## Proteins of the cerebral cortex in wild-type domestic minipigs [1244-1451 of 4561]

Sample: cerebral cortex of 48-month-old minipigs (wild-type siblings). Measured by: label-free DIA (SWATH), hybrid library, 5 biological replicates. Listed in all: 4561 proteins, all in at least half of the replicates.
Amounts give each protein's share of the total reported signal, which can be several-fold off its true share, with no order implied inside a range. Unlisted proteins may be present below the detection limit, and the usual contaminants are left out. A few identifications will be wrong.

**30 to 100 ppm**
- A0A8W4FCJ8, Large ribosomal subunit protein P1
- A0A8W4FH30, Large ribosomal subunit protein P1
- A0A8W4FI62, Uncharacterized protein
- ABHD14B, Putative protein-lysine deacylase ABHD14B
- ABI1, Abl interactor 1
- ACAA1, 3-ketoacyl-CoA thiolase, peroxisomal isoform X1
- ACAD9, Complex I assembly factor ACAD9, mitochondrial
- ACADVL, Very long-chain specific acyl-CoA dehydrogenase, mitochondrial
- ACP1, Low molecular weight phosphotyrosine protein phosphatase
- ACYP2, Acylphosphatase-2
- ADGRL1, Adhesion G protein-coupled receptor L1
- AKAP5, A-kinase anchoring protein 5
- ANLN, Anillin
- APEH, Acylamino-acid-releasing enzyme
- APOA1, Apolipoprotein A-I
- APPL2, DCC-interacting protein 13-beta
- ARHGAP32, Rho GTPase-activating protein 32
- ARL8A, ADP ribosylation factor like GTPase 8A
- ASL, Argininosuccinate lyase
- ATP5IF1, ATPase inhibitor, mitochondrial
- ATXN10, Ataxin-10
- BCL2L13, BCL2 like 13
- BDH2, Dehydrogenase/reductase SDR family member 6
- CALD1, Caldesmon 1
- CAMK2G, calcium/calmodulin-dependent protein kinase
- CCAR2, Cell cycle and apoptosis regulator 2
- CD81, CD81 molecule
- CLASP1, CLIP-associating protein 1
- CLSTN1, Calsyntenin-1
- COPG2, Coatomer subunit gamma
- CORO2B, Coronin
- CPNE5, Copine-5
- CSNK2B, Casein kinase II subunit beta
- CSPG5, Chondroitin sulfate proteoglycan 5
- CTNNA2, Catenin alpha-2
- CUL5, Cullin 5
- DCX, Doublecortin
- DDX3X, RNA helicase
- DDX5, Probable ATP-dependent RNA helicase DDX5
- DNAJA1, DnaJ homolog subfamily A member 1
- DNAJB4, DnaJ heat shock protein family (Hsp40) member B4
- DNAJC5, DnaJ homolog subfamily C member 5
- DYNLRB1, Dynein light chain roadblock
- DZANK1, Double zinc ribbon and ankyrin repeat domains 1
- EEF1D, Elongation factor 1-delta
- EHD4, EH domain containing 4
- EIF3B, Eukaryotic translation initiation factor 3 subunit B
- EIF3J, Eukaryotic translation initiation factor 3 subunit J
- EIF4G2, Eukaryotic translation initiation factor 4 gamma 2
- EML2, EMAP like 2
- ERC2, ELKS/RAB6-interacting/CAST family member 2
- ERMN, Ermin
- EXOC1, Exocyst complex component 1
- FDXR, NADPH:adrenodoxin oxidoreductase, mitochondrial
- FERMT2, FERM domain containing kindlin 2
- FKBP2, peptidylprolyl isomerase
- FOLH1B, glutamate carboxypeptidase II
- FSD1, Fibronectin type III and SPRY domain-containing protein 1
- FUBP1, Far upstream element-binding protein 1
- GABBR2, Gamma-aminobutyric acid type B receptor subunit 2
- GAD1, Glutamate decarboxylase 1
- GBE1, 1,4-alpha-glucan branching enzyme
- GCLC, Glutamate--cysteine ligase
- GGA3, Golgi associated, gamma adaptin ear containing, ARF binding protein 3
- GNB4, G protein subunit beta 4
- GNPDA1, Glucosamine-6-phosphate isomerase
- GYG1, glycogenin glucosyltransferase
- HDLBP, Vigilin
- HIP1, Huntingtin-interacting protein 1
- HNRNPAB, Heterogeneous nuclear ribonucleoprotein A/B
- HP1BP3, Heterochromatin protein 1-binding protein 3
- HYCC2, Hyccin PI4KA lipid kinase complex subunit 2
- IDI1, isopentenyl-diphosphate Delta-isomerase
- INPP4A, Inositol polyphosphate-4-phosphatase type I A
- IPO7, Importin-7
- ISYNA1, Inositol-3-phosphate synthase 1
- KCTD12, Potassium channel tetramerization domain containing 12
- KIAA0513, KIAA0513
- KLC4, Kinesin light chain
- KPNA3, Importin subunit alpha
- LAMTOR1, Ragulator complex protein LAMTOR1
- LARP1, La ribonucleoprotein 1, translational regulator
- LGI1, Leucine-rich glioma-inactivated protein 1
- LHPP, Phospholysine phosphohistidine inorganic pyrophosphate phosphatase
- LOC100624149, Eukaryotic translation initiation factor 2 subunit 3
- LOC100738684, Malignant T-cell-amplified sequence
- LYPLA1, Acyl-protein thioesterase 1
- MAP1LC3A, Microtubule-associated protein 1 light chain 3 alpha
- MAPK10, Stress-activated protein kinase JNK
- MARS1, Methionine--tRNA ligase, cytoplasmic
- MIEN1, Migration and invasion enhancer 1
- MMUT, Methylmalonyl-CoA mutase, mitochondrial
- MRPL12, Large ribosomal subunit protein bL12m
- MT3, Metallothionein-3
- MTAP, S-methyl-5'-thioadenosine phosphorylase
- MYO6, Unconventional myosin-VI
- NACA, Nascent polypeptide associated complex subunit alpha
- NADK2, NAD kinase 2, mitochondrial
- NAPRT1, Nicotinate phosphoribosyltransferase
- NARS1, Asparagine--tRNA ligase, cytoplasmic
- NCALD, Neurocalcin-delta
- NCKIPSD, NCK interacting protein with SH3 domain
- NDUFB3, NADH dehydrogenase [ubiquinone] 1 beta subcomplex subunit 3
- NDUFB8, NADH dehydrogenase [ubiquinone] 1 beta subcomplex subunit 8, mitochondrial
- NDUFC2, NADH:ubiquinone oxidoreductase subunit C2
- NGEF, Ephexin-1 isoform 2
- NOS1, Nitric oxide synthase
- NPLOC4, Nuclear protein localization protein 4 homolog
- NT5DC3, 5'-nucleotidase domain containing 3
- NUDT2, Bis(5'-nucleosyl)-tetraphosphatase [asymmetrical]
- NUMBL, Numb-like protein
- OCIAD1, OCIA domain-containing protein 1
- PALS1, Protein PALS1
- PBXIP1, PBX homeobox interacting protein 1
- PCYOX1, Prenylcysteine oxidase 1
- PCYT2, Ethanolamine-phosphate cytidylyltransferase
- PDK2, Protein-serine/threonine kinase
- PDK3, Protein-serine/threonine kinase
- PDLIM5, PDZ and LIM domain 5
- PEX5L, PEX5-related protein
- PGM2, Phosphoglucomutase 2
- PICALM, Phosphatidylinositol-binding clathrin assembly protein
- PIP4K2B, 1-phosphatidylinositol-5-phosphate 4-kinase
- PIP5K1C, Phosphatidylinositol 4-phosphate 5-kinase type-1 gamma isoform 2
- PIR, Pirin
- PITPNM1, Phosphatidylinositol transfer protein membrane associated 1
- PLCG1, 1-phosphatidylinositol 4,5-bisphosphate phosphodiesterase gamma
- PLPBP, Pyridoxal phosphate homeostasis protein
- PMP2, Myelin P2 protein
- PODN, Podocan
- PPP1R21, Protein phosphatase 1 regulatory subunit 21
- PPP2R5E, Serine/threonine-protein phosphatase 2A 56 kDa regulatory subunit
- PREPL, Prolyl endopeptidase
- PRPF19, Pre-mRNA-processing factor 19
- PRXL2A, Peroxiredoxin-like 2A
- PSMB4, Proteasome subunit beta
- PSMD4, 26S proteasome non-ATPase regulatory subunit 4
- PSMD7, 26S proteasome non-ATPase regulatory subunit 7
- PSMD8, 26S proteasome non-ATPase regulatory subunit 8
- PTPRF, Receptor-type tyrosine-protein phosphatase S
- PURB, Purine rich element binding protein B
- RAB11FIP5, Rab11 family-interacting protein 5
- RAB2B, RAB2B, member RAS onco family
- RAB3GAP2, RAB3 GTPase activating non-catalytic protein subunit 2
- RAD23A, UV excision repair protein RAD23
- RALA, small monomeric GTPase
- RAPGEF2, Rap guanine nucleotide exchange factor 2
- RASAL1, RAS protein activator like 1
- RBMX, RNA binding motif protein X-linked
- RPL13, 60S ribosomal protein L13
- RPL17, Large ribosomal subunit protein uL22
- RPL18, Large ribosomal subunit protein eL18
- RPL23A, Large ribosomal subunit protein uL23
- RPL26, Ribosomal protein L26
- RPL27A, Large ribosomal subunit protein uL15
- RPL5, Large ribosomal subunit protein uL18
- RPS14, Small ribosomal subunit protein uS11
- RPS16, Small ribosomal subunit protein uS9
- RPS21, Small ribosomal subunit protein eS21
- SCAMP1, Secretory carrier-associated membrane protein 1
- SDCBP, Syndecan binding protein
- SEC14L2, SEC14 like lipid binding 2
- SEC22B, Vesicle-trafficking protein SEC22b
- SEC23A, Protein transport protein SEC23
- SEC24C, SEC24 homolog C, COPII coat complex component
- SET, SET nuclear proto-onco
- SGSM2, L-serine ammonia-lyase
- SH3BGRL, SH3 domain-binding glutamic acid-rich-like protein
- SLC2A1, Solute carrier family 2, facilitated glucose transporter member 1
- SLC2A3, Solute carrier family 2, facilitated glucose transporter member 3
- SLC44A1, Choline transporter-like protein
- SLC4A10, Anion exchange protein
- SLC6A1, Transporter
- SLC8A1, Sodium/calcium exchanger 1
- SNX2, Sorting nexin-2
- SORBS1, Sorbin and SH3 domain containing 1
- SORD, Sorbitol dehydrogenase
- SRM, Spermidine synthase
- SRSF2, Serine/arginine-rich splicing factor 2
- STAM, Signal transducing adaptor molecule
- STK24, Serine/threonine-protein kinase 24
- STX12, Syntaxin-12
- SYAP1, Synapse-associated protein 1
- SYT2, Synaptotagmin
- TBCB, Tubulin-folding cofactor B
- TIAM1, TIAM Rac1 associated GEF 1
- TIMM44, Mitochondrial import inner membrane translocase subunit TIM44
- TIMM8A, Mitochondrial import inner membrane translocase subunit
- TMEM19, Ras-related protein Rab-21
- TMEM30A, Cell cycle control protein
- TPD52, Tumor protein D52
- TPP1, Tripeptidyl-peptidase 1
- TPPP3, Tubulin polymerization-promoting protein family member 3
- TRAPPC3, Trafficking protein particle complex subunit
- TRIM28, Transcription intermediary factor 1-beta
- TRIM3, RING-type E3 ubiquitin transferase
- TRIO, non-specific serine/threonine protein kinase
- TUBB1, Tubulin beta chain
- UBE2M, NEDD8-conjugating enzyme UBC12
- UPF1, Regulator of nonsense transcripts 1
- UQCR10, Complex III subunit 9
- USP15, Ubiquitin carboxyl-terminal hydrolase
- VPS26A, VPS26, retromer complex component A
- VPS45, Vacuolar protein sorting-associated protein 45
- WASF3, Wiskott-Aldrich syndrome protein family member
- WASL, Actin nucleation-promoting factor WASL
- WFS1, Wolframin
- YES1, Tyrosine-protein kinase